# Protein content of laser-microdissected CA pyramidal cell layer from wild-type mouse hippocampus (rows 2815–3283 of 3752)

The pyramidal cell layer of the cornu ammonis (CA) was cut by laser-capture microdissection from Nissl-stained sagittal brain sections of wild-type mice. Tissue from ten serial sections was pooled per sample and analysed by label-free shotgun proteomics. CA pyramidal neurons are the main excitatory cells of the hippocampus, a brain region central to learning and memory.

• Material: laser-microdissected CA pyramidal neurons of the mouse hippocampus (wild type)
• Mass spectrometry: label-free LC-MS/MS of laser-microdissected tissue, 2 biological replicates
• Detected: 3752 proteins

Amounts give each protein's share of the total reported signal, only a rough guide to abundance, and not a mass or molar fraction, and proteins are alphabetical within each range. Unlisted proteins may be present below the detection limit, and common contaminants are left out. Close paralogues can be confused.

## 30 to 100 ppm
symbol	accession	description
Agpat1	O35083	1-acyl-sn-glycerol-3-phosphate acyltransferase alpha
Apba1	B2RUJ5	Amyloid-beta A4 precursor protein-binding family A member 1
Arl15	Q8BGR6	ADP-ribosylation factor-like protein 15
Camkk2	Q8C078	Calcium/calmodulin-dependent protein kinase kinase 2
Cat	P24270	Catalase
Ccdc22	Q9JIG7	Coiled-coil domain-containing protein 22
Cfap36	Q8C6E0	Cilia- and flagella-associated protein 36
Cryzl1	Q921W4	Quinone oxidoreductase-like protein 1
Dpp10	Q6NXK7	Inactive dipeptidyl peptidase 10
Elp3	Q9CZX0	Elongator complex protein 3
Eny2	Q9JIX0	Transcription and mRNA export factor ENY2
Fip1l1	Q9D824	Pre-mRNA 3'-end-processing factor FIP1
Gba1	P17439	Lysosomal acid glucosylceramidase
Gmppb	Q8BTZ7	Mannose-1-phosphate guanylyltransferase catalytic subunit beta
Gsn	P13020	Gelsolin
Gstm7	Q80W21	Glutathione S-transferase Mu 7
Kndc1	Q0KK55	Kinase non-catalytic C-lobe domain-containing protein 1
Lpgat1	Q91YX5	Acyl-CoA:lysophosphatidylglycerol acyltransferase 1
Lrrc8a	Q80WG5	Volume-regulated anion channel subunit LRRC8A
Mapk8	Q91Y86	Mitogen-activated protein kinase 8
Mblac2	Q8BL86	Acyl-coenzyme A thioesterase MBLAC2
Mtmr9	Q9Z2D0	Myotubularin-related protein 9
Ntrk2	P15209	BDNF/NT-3 growth factors receptor
Pdk1	Q8BFP9	[Pyruvate dehydrogenase (acetyl-transferring)] kinase isozyme 1, mitochondrial
Prkab2	Q6PAM0	5'-AMP-activated protein kinase subunit beta-2
Ptcd3	Q14C51	Small ribosomal subunit protein mS39
Samhd1	Q60710	Deoxynucleoside triphosphate triphosphohydrolase SAMHD1
Scaf1	Q5U4C3	Splicing factor, arginine/serine-rich 19
Skic8	Q9ERF3	Superkiller complex protein 8
Slc4a8	Q8JZR6	Electroneutral sodium bicarbonate exchanger 1
Smc1a	Q9CU62	Structural maintenance of chromosomes protein 1A
Ssr3	Q9DCF9	Translocon-associated protein subunit gamma
Strip1	Q8C079	Striatin-interacting protein 1
Syt12	Q920N7	Synaptotagmin-12
Txndc9	Q9CQ79	Thioredoxin domain-containing protein 9
Ubtf	P25976	Nucleolar transcription factor 1
Uqcc2	Q9CQY6	Ubiquinol-cytochrome c reductase complex assembly factor 2

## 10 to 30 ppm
gene	accession	protein
Aacs	Q9D2R0	Acetoacetyl-CoA synthetase
Abcf3	Q8K268	ATP-binding cassette sub-family F member 3
Abl2	Q4JIM5	Tyrosine-protein kinase ABL2
Abraxas2	Q3TCJ1	BRISC complex subunit Abraxas 2
Acan	Q61282	Aggrecan core protein
Ache	P21836	Acetylcholinesterase
Acot2	Q9QYR9	Acyl-coenzyme A thioesterase 2, mitochondrial
Acox1	Q9R0H0	Peroxisomal acyl-coenzyme A oxidase 1
Acp2	P24638	Lysosomal acid phosphatase
Acss1	Q99NB1	Acetyl-coenzyme A synthetase 2-like, mitochondrial
Actr10	Q9QZB7	Actin-related protein 10
Adarb1	Q91ZS8	Double-stranded RNA-specific editase 1
Adgrl3	Q80TS3	Adhesion G protein-coupled receptor L3
Adissp	Q9D1K7	Adipose-secreted signaling protein
Adnp	Q9Z103	Activity-dependent neuroprotector homeobox protein
Adrm1	Q9JKV1	Proteasomal ubiquitin receptor ADRM1
Agap1	Q8BXK8	Arf-GAP with GTPase, ANK repeat and PH domain-containing protein 1
Agfg2	Q80WC7	Arf-GAP domain and FG repeat-containing protein 2
Agrn	A2ASQ1	Agrin
Aifm3	Q3TY86	Apoptosis-inducing factor 3
Akap10	O88845	A-kinase anchor protein 10, mitochondrial
Ankh	Q9JHZ2	Mineralization regulator ANKH
Ano10	Q8BH79	Anoctamin-10
Anxa3	O35639	Annexin A3
Ap3s2	Q8BSZ2	AP-3 complex subunit sigma-2
Apba2	P98084	Amyloid-beta A4 precursor protein-binding family A member 2
Apeh	Q8R146	Acylamino-acid-releasing enzyme
Aqr	Q8CFQ3	RNA helicase aquarius
Araf	P04627	Serine/threonine-protein kinase A-Raf
Arhgap21	Q6DFV3	Rho GTPase-activating protein 21
Arhgap23	Q69ZH9	Rho GTPase-activating protein 23
Arhgap26	Q6ZQ82	Rho GTPase-activating protein 26
Arhgef17	Q80U35	Rho guanine nucleotide exchange factor 17
Arid1a	A2BH40	AT-rich interactive domain-containing protein 1A
Arid1b	E9Q4N7	AT-rich interactive domain-containing protein 1B
Armcx3	Q8BHS6	Armadillo repeat-containing X-linked protein 3
Arpin	Q9D0A3	Arpin
Arxes2/Arxes1	C0HK80	Adipocyte-related X-chromosome expressed sequence 2
Atat1	Q8K341	Alpha-tubulin N-acetyltransferase 1
Atg2b	Q80XK6	Autophagy-related protein 2 homolog B
Atl3	Q91YH5	Atlastin-3
Atp6v0c	P63082	V-type proton ATPase 16 kDa proteolipid subunit c
Atpaf1	Q811I0	ATP synthase mitochondrial F1 complex assembly factor 1
Avl9	Q80U56	Late secretory pathway protein AVL9 homolog
B3glct	Q8BHT6	Beta-1,3-glucosyltransferase
Bag2	Q91YN9	BAG family molecular chaperone regulator 2
Bcap29	Q61334	B-cell receptor-associated protein 29
Bcas3	Q8CCN5	BCAS3 microtubule associated cell migration factor
Bckdk	O55028	Branched-chain alpha-ketoacid dehydrogenase kinase
Bcl11b	Q99PV8	B-cell lymphoma/leukemia 11B
Bcl7a	Q9CXE2	B-cell CLL/lymphoma 7 protein family member A
Bet1l	O35153	BET1-like protein
Birc6	O88738	Dual E2 ubiquitin-conjugating enzyme/E3 ubiquitin-protein ligase BIRC6
Bmerb1	Q8R1Y2	bMERB domain-containing protein 1
Bnip3	O55003	BCL2/adenovirus E1B 19 kDa protein-interacting protein 3
Bpgm	P15327	Bisphosphoglycerate mutase
Brcc3	P46737	Lys-63-specific deubiquitinase BRCC36
Brinp1	Q920P3	BMP/retinoic acid-inducible neural-specific protein 1
Bsdc1	Q80Y55	BSD domain-containing protein 1
Bud31	Q6PGH1	Protein BUD31 homolog
Cacna1b	O55017	Voltage-dependent N-type calcium channel subunit alpha-1B
Cacna2d2	Q6PHS9	Voltage-dependent calcium channel subunit alpha-2/delta-2
Cacnb1	Q8R3Z5	Voltage-dependent L-type calcium channel subunit beta-1
Cacnb3	P54285	Voltage-dependent L-type calcium channel subunit beta-3
Cadps2	Q8BYR5	Calcium-dependent secretion activator 2
Carhsp1	Q9CR86	Calcium-regulated heat stable protein 1
Cc2d1a	Q8K1A6	Coiled-coil and C2 domain-containing protein 1A
Ccdc91	Q9D8L5	Coiled-coil domain-containing protein 91
Ccdc92	Q8VDN4	Coiled-coil domain-containing protein 92
Cdc40	Q9DC48	Pre-mRNA-processing factor 17
Cdh11	P55288	Cadherin-11
Cdk11b	P24788	Cyclin-dependent kinase 11B
Cdkn1b	P46414	Cyclin-dependent kinase inhibitor 1B
Cdkn2aip	Q8BI72	CDKN2A-interacting protein
Cfap418	Q3UJP5	Cilia- and flagella-associated protein 418
Champ1	Q8K327	Chromosome alignment-maintaining phosphoprotein 1
Chmp1a	Q921W0	Charged multivesicular body protein 1a
Chmp1b2	Q9CQD4	Charged multivesicular body protein 1B2
Chmp5	Q9D7S9	Charged multivesicular body protein 5
Chmp7	Q8R1T1	Charged multivesicular body protein 7
Cit	P49025	Citron Rho-interacting kinase
Clmn	Q8C5W0	Calmin
Cmtr1	Q9DBC3	Cap-specific mRNA (nucleoside-2'-O-)-methyltransferase 1
Cnpy3	Q9DAU1	Protein canopy homolog 3
Cntfr	O88507	Ciliary neurotrophic factor receptor subunit alpha
Coa3	Q9D2R6	Cytochrome c oxidase assembly factor 3 homolog, mitochondrial
Cog2	Q921L5	Conserved oligomeric Golgi complex subunit 2
Cog3	Q8CI04	Conserved oligomeric Golgi complex subunit 3
Coil	Q5SU73	Coilin
Col4a2	P08122	Collagen alpha-2(IV) chain
Commd10	Q8JZY2	COMM domain-containing protein 10
Commd6	Q3V4B5	COMM domain-containing protein 6
Coq5	Q9CXI0	2-methoxy-6-polyprenyl-1,4-benzoquinol methylase, mitochondrial
Coro2a	Q8C0P5	Coronin-2A
Crbn	Q8C7D2	Protein cereblon
Creld1	Q91XD7	Protein disulfide isomerase Creld1
Crip2	Q9DCT8	Cysteine-rich protein 2
Csnk1e	Q9JMK2	Casein kinase I isoform epsilon
Cstf3	Q99LI7	Cleavage stimulation factor subunit 3
Cuedc2	Q9CXX9	CUE domain-containing protein 2
Cul4a	Q3TCH7	Cullin-4A
Custos	Q3UY34	Protein CUSTOS
Cwc27	Q3TKY6	Spliceosome-associated protein CWC27 homolog
Cx3cl1	O35188	Fractalkine
Cyth1	Q9QX11	Cytohesin-1
Daam2	Q80U19	Disheveled-associated activator of morphogenesis 2
Dcp1a	Q91YD3	mRNA-decapping enzyme 1A
Dctn6	Q9WUB4	Dynactin subunit 6
Ddah2	Q99LD8	Putative hydrolase DDAH2
Ddhd2	Q80Y98	Triacylglycerol hydrolase DDHD2
Dek	Q7TNV0	Protein DEK
Dennd10	Q9D8N2	DENN domain-containing protein 10
Diaph1	O08808	Protein diaphanous homolog 1
Dip2b	Q3UH60	Disco-interacting protein 2 homolog B
Dmd	P11531	Dystrophin
Dmwd	Q08274	Dystrophia myotonica WD repeat-containing protein
Dnajb2	Q9QYI5	DnaJ homolog subfamily B member 2
Dnajb4	Q9D832	DnaJ homolog subfamily B member 4
Dnajc16	Q80TN4	DnaJ homolog subfamily C member 16
Dnal1	Q05A62	Dynein axonemal light chain 1
Dock9	Q8BIK4	Dedicator of cytokinesis protein 9
Dpf3	P58269	Zinc finger protein DPF3
Edf1	Q9JMG1	Endothelial differentiation-related factor 1
Efl1	Q8C0D5	Elongation factor-like GTPase 1
Emc10	Q3TAS6	ER membrane protein complex subunit 10
Eml1	Q05BC3	Echinoderm microtubule-associated protein-like 1
Eml4	Q3UMY5	Echinoderm microtubule-associated protein-like 4
Enpp6	Q8BGN3	Glycerophosphocholine cholinephosphodiesterase ENPP6
Eps15	P42567	Epidermal growth factor receptor substrate 15
Erlin1	Q91X78	Erlin-1
Ermp1	Q3UVK0	Endoplasmic reticulum metallopeptidase 1
Ethe1	Q9DCM0	Persulfide dioxygenase ETHE1, mitochondrial
Exoc3	Q6KAR6	Exocyst complex component 3
Exoc8	Q6PGF7	Exocyst complex component 8
Exosc7	Q9D0M0	Exosome complex exonuclease RRP42
F8a1	Q00558	40-kDa huntingtin-associated protein
Fam114a2	Q8VE88	Protein FAM114A2
Fbxw11	Q5SRY7	F-box/WD repeat-containing protein 11
Fgb	Q8K0E8	Fibrinogen beta chain
Flii	Q9JJ28	Protein flightless-1 homolog
Fmn2	Q9JL04	Formin-2
Fmnl1	Q9JL26	Formin-like protein 1
Fnbp1	Q80TY0	Formin-binding protein 1
Fuom	Q8R2K1	Fucose mutarotase
Gabra3	P26049	Gamma-aminobutyric acid receptor subunit alpha-3
Gabra5	Q8BHJ7	Gamma-aminobutyric acid receptor subunit alpha-5
Gar1	Q9CY66	H/ACA ribonucleoprotein complex subunit 1
Gemin5	Q8BX17	Gem-associated protein 5
Gfod1	Q3UHD2	Glucose-fructose oxidoreductase domain-containing protein 1
Ghitm	Q91VC9	Growth hormone-inducible transmembrane protein
Gigyf2	Q6Y7W8	GRB10-interacting GYF protein 2
Gmppa	Q922H4	Mannose-1-phosphate guanylyltransferase regulatory subunit alpha
Gmpr2	Q99L27	GMP reductase 2
Gnai3	Q9DC51	Guanine nucleotide-binding protein G(i) subunit alpha-3
Gnpda1	O88958	Glucosamine-6-phosphate deaminase 1
Golph3	Q9CRA5	Golgi phosphoprotein 3
Gopc	Q8BH60	Golgi-associated PDZ and coiled-coil motif-containing protein
Gosr1	O88630	Golgi SNAP receptor complex member 1
Gpcpd1	Q8C0L9	Glycerophosphocholine phosphodiesterase GPCPD1
Gprc5b	Q923Z0	G-protein coupled receptor family C group 5 member B
Gpt2	Q8BGT5	Alanine aminotransferase 2
Grm1	P97772	Metabotropic glutamate receptor 1
Gstk1	Q9DCM2	Glutathione S-transferase kappa 1
Gtf2f1	Q3THK3	General transcription factor IIF subunit 1
H1-1	P43275	Histone H1.1
Hccs	P53702	Holocytochrome c-type synthase
Hcn2	O88703	Potassium/sodium hyperpolarization-activated cyclic nucleotide-gated channel 2
Hdhd3	Q9CYW4	Haloacid dehalogenase-like hydrolase domain-containing protein 3
Hectd1	Q69ZR2	E3 ubiquitin-protein ligase HECTD1
Homer2	Q9QWW1	Homer protein homolog 2
Hscb	Q8K3A0	Iron-sulfur cluster co-chaperone protein HscB
Hycc2	Q8C729	Hyccin 2
Iap	P03975	IgE-binding protein
Ide	Q9JHR7	Insulin-degrading enzyme
Ift22	Q9DAI2	Intraflagellar transport protein 22 homolog
Igbp1	Q61249	Immunoglobulin-binding protein 1
Ildr2	B5TVM2	Immunoglobulin-like domain-containing receptor 2
Ilk	O55222	Scaffold protein ILK
Ipo4	Q8VI75	Importin-4
Irf2bpl	Q8K3X4	Probable E3 ubiquitin-protein ligase IRF2BPL
Isca2	Q9DCB8	Iron-sulfur cluster assembly 2 homolog, mitochondrial
Iscu	Q9D7P6	Iron-sulfur cluster assembly enzyme ISCU
Jakmip3	Q5DTN8	Janus kinase and microtubule-interacting protein 3
Katnal1	Q8K0T4	Katanin p60 ATPase-containing subunit A-like 1
Kcnc3	Q63959	Voltage-gated potassium channel KCNC3
Kdm1a	Q6ZQ88	Lysine-specific histone demethylase 1A
Klhl22	Q99JN2	Kelch-like protein 22
Lactb	Q9EP89	Serine beta-lactamase-like protein LACTB, mitochondrial
Lamtor2	Q9JHS3	Ragulator complex protein LAMTOR2
Larp7	Q05CL8	La-related protein 7
Las1l	A2BE28	Ribosomal biogenesis protein LAS1L
Lclat1	Q3UN02	Lysocardiolipin acyltransferase 1
Lemd3	Q9WU40	Inner nuclear membrane protein Man1
Leo1	Q5XJE5	RNA polymerase-associated protein LEO1
Letmd1	Q924L1	LETM1 domain-containing protein 1
Lgmn	O89017	Legumain
Lmbrd2	Q8C561	G-protein coupled receptor-associated protein LMBRD2
Lsm14a	Q8K2F8	Protein LSM14 homolog A
Lysmd2	Q9D7V2	LysM and putative peptidoglycan-binding domain-containing protein 2
Lzic	Q8K3C3	Protein LZIC
Macrod2	Q3UYG8	ADP-ribose glycohydrolase MACROD2
Magi1	Q6RHR9	Membrane-associated guanylate kinase, WW and PDZ domain-containing protein 1
Magi2	Q9WVQ1	Membrane-associated guanylate kinase, WW and PDZ domain-containing protein 2
Maip1	Q8BHE8	m-AAA protease-interacting protein 1, mitochondrial
Map1s	Q8C052	Microtubule-associated protein 1S
Map3k7	Q62073	Mitogen-activated protein kinase kinase kinase 7
Marchf5	Q3KNM2	E3 ubiquitin-protein ligase MARCHF5
Marcksl1	P28667	MARCKS-related protein
Mast1	Q9R1L5	Microtubule-associated serine/threonine-protein kinase 1
Mcat	Q8R3F5	Malonyl-CoA-acyl carrier protein transacylase, mitochondrial
Mccc2	Q3ULD5	Methylcrotonoyl-CoA carboxylase beta chain, mitochondrial
Mef2d	Q63943	Myocyte-specific enhancer factor 2D
Megf9	Q8BH27	Multiple epidermal growth factor-like domains protein 9
Mien1	Q9CQ86	Migration and invasion enhancer 1
Mindy1	Q76LS9	Ubiquitin carboxyl-terminal hydrolase MINDY-1
Mix23	Q8R3Q6	Protein MIX23
Mob1b/Mob1a	Q8BPB0	MOB kinase activator 1B
Mprip	P97434	Myosin phosphatase Rho-interacting protein
Mrpl10	Q3TBW2	Large ribosomal subunit protein uL10m
Mrpl37	Q921S7	Large ribosomal subunit protein mL37
Mrpl39	Q9JKF7	Large ribosomal subunit protein mL39
Mrpl41	Q9CQN7	Large ribosomal subunit protein mL41
Mrps34	Q9JIK9	Small ribosomal subunit protein mS34
Mrps7	Q80X85	Small ribosomal subunit protein uS7m
Mrtfb	P59759	Myocardin-related transcription factor B
Msra	Q9D6Y7	Mitochondrial peptide methionine sulfoxide reductase
Mtmr7	Q9Z2C9	Phosphatidylinositol-3-phosphate phosphatase MTMR7
Mtss2	Q6P9S0	Protein MTSS 2
Mycbp2	Q7TPH6	E3 ubiquitin-protein ligase MYCBP2
Naa35	Q6PHQ8	N-alpha-acetyltransferase 35, NatC auxiliary subunit
Nacad	Q5SWP3	NAC-alpha domain-containing protein 1
Nans	Q99J77	N-acetylneuraminate-9-phosphate synthase
Nat10	Q8K224	RNA cytidine acetyltransferase
Ncstn	P57716	Nicastrin
Ndufaf5	A2APY7	Arginine-hydroxylase NDUFAF5, mitochondrial
Nid1	P10493	Nidogen-1
Nit1	Q8VDK1	Deaminated glutathione amidase
Nkiras1	Q8CEC5	NF-kappa-B inhibitor-interacting Ras-like protein 1
Nlgn4l	B0F2B4	Neuroligin 4-like
Nme3	Q9WV85	Nucleoside diphosphate kinase 3
Nol9	Q3TZX8	Polynucleotide 5'-hydroxyl-kinase NOL9
Nop16	Q9CPT5	Nucleolar protein 16
Nrdc	Q8BHG1	Nardilysin
Nrgn	P60761	Neurogranin
Nrp2	O35375	Neuropilin-2
Nrxn2	E9Q7X7	Neurexin-2
Nsg2	P47759	Neuronal vesicle trafficking-associated protein 2
Nsun2	Q1HFZ0	RNA cytosine C(5)-methyltransferase NSUN2
Nt5c2	Q3V1L4	Cytosolic purine 5'-nucleotidase
Nudt16	Q6P3D0	U8 snoRNA-decapping enzyme
Nudt9	Q8BVU5	ADP-ribose pyrophosphatase, mitochondrial
Nufip2	Q5F2E7	FMR1-interacting protein NUFIP2
Nup107	Q8BH74	Nuclear pore complex protein Nup107
Nup133	Q8R0G9	Nuclear pore complex protein Nup133
Nup210	Q9QY81	Nuclear pore membrane glycoprotein 210
Nup50	Q9JIH2	Nuclear pore complex protein Nup50
Ocrl	Q6NVF0	Inositol polyphosphate 5-phosphatase OCRL
Os9	Q8K2C7	Protein OS-9
Oscp1	Q8BHW2	Protein OSCP1
Ostf1	Q62422	Osteoclast-stimulating factor 1
Otud6b	Q8K2H2	Deubiquitinase OTUD6B
Otud7b	B2RUR8	OTU domain-containing protein 7B
Paat	Q9D2Q3	ATPase PAAT
Pafah1b3	Q61205	Platelet-activating factor acetylhydrolase IB subunit alpha1
Palmd	Q9JHU2	Palmdelphin
Pcif1	P59114	mRNA (2'-O-methyladenosine-N(6)-)-methyltransferase
Pcna	P17918	Proliferating cell nuclear antigen
Pcnp	Q6P8I4	PEST proteolytic signal-containing nuclear protein
Pcsk2	P21661	Neuroendocrine convertase 2
Pdp1	Q3UV70	[Pyruvate dehydrogenase [acetyl-transferring]]-phosphatase 1, mitochondrial
Pdzd8	B9EJ80	PDZ domain-containing protein 8
Pelp1	Q9DBD5	Proline-, glutamic acid- and leucine-rich protein 1
Pgs1	Q8BHF7	CDP-diacylglycerol--glycerol-3-phosphate 3-phosphatidyltransferase, mitochondrial
Phospho1	Q8R2H9	Phosphoethanolamine/phosphocholine phosphatase
Pi4k2a	Q2TBE6	Phosphatidylinositol 4-kinase type 2-alpha
Pigt	Q8BXQ2	GPI-anchor transamidase component PIGT
Pik3c3	Q6PF93	Phosphatidylinositol 3-kinase catalytic subunit type 3
Pitpnc1	Q8K4R4	Cytoplasmic phosphatidylinositol transfer protein 1
Pkp4	Q68FH0	Plakophilin-4
Plcd1	Q8R3B1	1-phosphatidylinositol 4,5-bisphosphate phosphodiesterase delta-1
Plcl1	Q3USB7	Inactive phospholipase C-like protein 1
Plcl2	Q8K394	Inactive phospholipase C-like protein 2
Plxnb1	Q8CJH3	Plexin-B1
Pnisr	A2AJT4	Arginine/serine-rich protein PNISR
Pnkd	Q69ZP3	Probable thioesterase PNKD
Polr2c	P97760	DNA-directed RNA polymerase II subunit RPB3
Polr2g	P62488	DNA-directed RNA polymerase II subunit RPB7
Polr2i	P60898	DNA-directed RNA polymerase II subunit RPB9
Ppih	Q9D868	Peptidyl-prolyl cis-trans isomerase H
Ppil4	Q9CXG3	Peptidyl-prolyl cis-trans isomerase-like 4
Ppp2r5a	Q6PD03	Serine/threonine-protein phosphatase 2A 56 kDa regulatory subunit alpha isoform
Ppp4r2	Q0VGB7	Serine/threonine-protein phosphatase 4 regulatory subunit 2
Ppp6c	Q9CQR6	Serine/threonine-protein phosphatase 6 catalytic subunit
Pqbp1	Q91VJ5	Polyglutamine-binding protein 1
Prex1	Q69ZK0	Phosphatidylinositol 3,4,5-trisphosphate-dependent Rac exchanger 1 protein
Prmt8	Q6PAK3	Protein arginine N-methyltransferase 8
Prpf38a	Q4FK66	Pre-mRNA-splicing factor 38A
Prrc2a	Q7TSC1	Protein PRRC2A
Prrc2b	Q7TPM1	Protein PRRC2B
Prrt3	Q6PE13	Proline-rich transmembrane protein 3
Prune2	Q52KR3	Protein prune homolog 2
Ptbp3	Q8BHD7	Polypyrimidine tract-binding protein 3
Ptp4a1	Q63739	Protein tyrosine phosphatase type IVA 1
Ptpmt1	Q66GT5	Phosphatidylglycerophosphatase and protein-tyrosine phosphatase 1
Ptprn	Q60673	Receptor-type tyrosine-protein phosphatase-like N
Pzp	Q61838	Pregnancy zone protein
Q8C3W1	Q8C3W1	Uncharacterized protein C1orf198 homolog
Qrich1	Q3UA37	Transcriptional regulator QRICH1
Rab15	Q8K386	Ras-related protein Rab-15
Rab24	P35290	Ras-related protein Rab-24
Rab27b	Q99P58	Ras-related protein Rab-27B
Rab33b	O35963	Ras-related protein Rab-33B
Rabgef1	Q9JM13	Rab5 GDP/GTP exchange factor
Rad21	Q61550	Double-strand-break repair protein rad21 homolog
Rae1	Q8C570	mRNA export factor
Ralgapa1	Q6GYP7	Ral GTPase-activating protein subunit alpha-1
Ralgapb	Q8BQZ4	Ral GTPase-activating protein subunit beta
Ramac	Q9CQY2	RNA guanine-N7 methyltransferase activating subunit
Rap1gap2	Q5SVL6	Rap1 GTPase-activating protein 2
Rasgrp1	Q9Z1S3	RAS guanyl-releasing protein 1
Rbm10	Q99KG3	RNA-binding protein 10
Rbm12	Q8R4X3	RNA-binding protein 12
Rbm12b2	Q66JV4	RNA-binding protein 12B-B
Rbm15	Q0VBL3	RNA-binding protein 15
Rbm22	Q8BHS3	Pre-mRNA-splicing factor RBM22
Rbm26	Q6NZN0	RNA-binding protein 26
Rbm4b	Q8VE92	RNA-binding protein 4B
Rbm5	Q91YE7	RNA-binding protein 5
Rcc1	Q8VE37	Regulator of chromosome condensation
Reep1	Q8BGH4	Receptor expression-enhancing protein 1
Rem2	Q8VEL9	GTP-binding protein REM 2
Reps2	Q80XA6	RalBP1-associated Eps domain-containing protein 2
Rgs10	Q9CQE5	Regulator of G-protein signaling 10
Rilpl1	Q9JJC6	RILP-like protein 1
Rimbp2	Q80U40	RIMS-binding protein 2
Rimoc1	Q8BR90	RAB7A-interacting MON1-CCZ1 complex subunit 1
Rmnd5a	Q80YQ8	E3 ubiquitin-protein ligase RMND5A
Rnf2	Q9CQJ4	E3 ubiquitin-protein ligase RING2
Rnf20	Q5DTM8	E3 ubiquitin-protein ligase BRE1A
Rsu1	Q01730	Ras suppressor protein 1
Safb2	Q80YR5	Scaffold attachment factor B2
Scaf8	Q6DID3	SR-related and CTD-associated factor 8
Scg5	P12961	Neuroendocrine protein 7B2
Scly	Q9JLI6	Selenocysteine lyase
Scn1a	A2APX8	Sodium channel protein type 1 subunit alpha
Scyl2	Q8CFE4	SCY1-like protein 2
Sdhd	Q9CXV1	Succinate dehydrogenase [ubiquinone] cytochrome b small subunit, mitochondrial
Sephs2	P97364	Selenide, water dikinase 2
Serpini1	O35684	Neuroserpin
Sgsm1	Q8BPQ7	Small G protein signaling modulator 1
Sh3kbp1	Q8R550	SH3 domain-containing kinase-binding protein 1
Shank3	Q4ACU6	SH3 and multiple ankyrin repeat domains protein 3
Shmt2	Q9CZN7	Serine hydroxymethyltransferase, mitochondrial
Skt	A2AQ25	Sickle tail protein
Slc12a6	Q924N4	Solute carrier family 12 member 6
Slc2a13	Q3UHK1	Proton myo-inositol cotransporter
Slc30a1	Q60738	Proton-coupled zinc antiporter SLC30A1
Smndc1	Q8BGT7	Survival of motor neuron-related-splicing factor 30
Snx15	Q91WE1	Sorting nexin-15
Sorcs2	Q9EPR5	VPS10 domain-containing receptor SorCS2
Spag7	Q7TNE3	Sperm-associated antigen 7
Spcs2	Q9CYN2	Signal peptidase complex subunit 2
Spin1	Q61142	Spindlin-1
Spock2	Q9ER58	Testican-2
Sqstm1	Q64337	Sequestosome-1
Srpra	Q9DBG7	Signal recognition particle receptor subunit alpha
Stau1	Q9Z108	Double-stranded RNA-binding protein Staufen homolog 1
Stk32c	Q8QZV4	Serine/threonine-protein kinase 32C
Strbp	Q91WM1	Spermatid perinuclear RNA-binding protein
Stxbp6	Q8R3T5	Syntaxin-binding protein 6
Sumo3	Q9Z172	Small ubiquitin-related modifier 3
Suox	Q8R086	Sulfite oxidase, mitochondrial
Syt3	O35681	Synaptotagmin-3
Tacc1	Q6Y685	Transforming acidic coiled-coil-containing protein 1
Tagln2	Q9WVA4	Transgelin-2
Tapt1	Q4VBD2	Transmembrane anterior posterior transformation protein 1
Tbcc	Q8VCN9	Tubulin-specific chaperone C
Tbpl1	P62340	TATA box-binding protein-like 1
Tcof1	O08784	Treacle protein
Thnsl1	Q8BH55	Threonine synthase-like 1
Thoc1	Q8R3N6	THO complex subunit 1
Thoc2	B1AZI6	THO complex subunit 2
Thoc3	Q8VE80	THO complex subunit 3
Tia1	P52912	Cytotoxic granule associated RNA binding protein TIA1
Tmcc2	Q80W04	Transmembrane and coiled-coil domains protein 2
Tmed3	Q78IS1	Transmembrane emp24 domain-containing protein 3
Tmem160	Q9D938	Transmembrane protein 160
Tmem43	Q9DBS1	Transmembrane protein 43
Tmod1	P49813	Tropomodulin-1
Tmub1	Q9JMG3	Transmembrane and ubiquitin-like domain-containing protein 1
Tnik	P83510	Traf2 and NCK-interacting protein kinase
Tor1aip1	Q921T2	Torsin-1A-interacting protein 1
Tpd52l1	O54818	Tumor protein D53
Trappc11	B2RXC1	Trafficking protein particle complex subunit 11
Trappc12	Q8K2L8	Trafficking protein particle complex subunit 12
Trmt6	Q8CE96	tRNA (adenine(58)-N(1))-methyltransferase non-catalytic subunit TRM6
Tspan2	Q922J6	Tetraspanin-2
Tspyl4	Q8VD63	Testis-specific Y-encoded-like protein 4
Ttc3	O88196	E3 ubiquitin-protein ligase TTC3
Ttc33	Q9D6K7	Tetratricopeptide repeat protein 33
Ttc39c	Q8VE09	Tetratricopeptide repeat protein 39C
Ttn	A2ASS6	Titin
Ttr	P07309	Transthyretin
Txnl4a	P83877	Thioredoxin-like protein 4A
Uap1l1	Q3TW96	UDP-N-acetylhexosamine pyrophosphorylase-like protein 1
Ubap2	Q91VX2	Ubiquitin-associated protein 2
Ube2f	Q9CY34	NEDD8-conjugating enzyme UBE2F
Ube2h	P62257	Ubiquitin-conjugating enzyme E2 H
Ubxn7	Q6P5G6	UBX domain-containing protein 7
Uck1	P52623	Uridine-cytidine kinase 1
Urm1	Q9D2P4	Ubiquitin-related modifier 1
Usp24	B1AY13	Ubiquitin carboxyl-terminal hydrolase 24
Vma22	Q8VE99	Vacuolar ATPase assembly protein VMA22
Vmp1	Q99KU0	Vacuole membrane protein 1
Vps18	Q8R307	Vacuolar protein sorting-associated protein 18 homolog
Vwa8	Q8CC88	von Willebrand factor A domain-containing protein 8
Wac	Q924H7	WW domain-containing adapter protein with coiled-coil
Washc2	Q6PGL7	WASH complex subunit 2
Wdr12	Q9JJA4	Ribosome biogenesis protein WDR12
Wdr18	Q4VBE8	WD repeat-containing protein 18
Wnk2	Q3UH66	Serine/threonine-protein kinase WNK2
Wrnip1	Q91XU0	ATPase WRNIP1
Wtap	Q9ER69	Pre-mRNA-splicing regulator WTAP
Zbtb20	Q8K0L9	Zinc finger and BTB domain-containing protein 20
Zbtb8os	Q505B7	Protein archease
Zc3h14	Q8BJ05	Zinc finger CCCH domain-containing protein 14
Zc3h18	Q0P678	Zinc finger CCCH domain-containing protein 18
Zeb2	Q9R0G7	Zinc finger E-box-binding homeobox 2
Zfand4	D3Z3C6	AN1-type zinc finger protein 4
Zmpste24	Q80W54	CAAX prenyl protease 1 homolog
Zwint	Q9CQU5	Outer kinetochore KNL1 complex subunit ZWINT
Zyg11b	Q3UFS0	Protein zyg-11 homolog B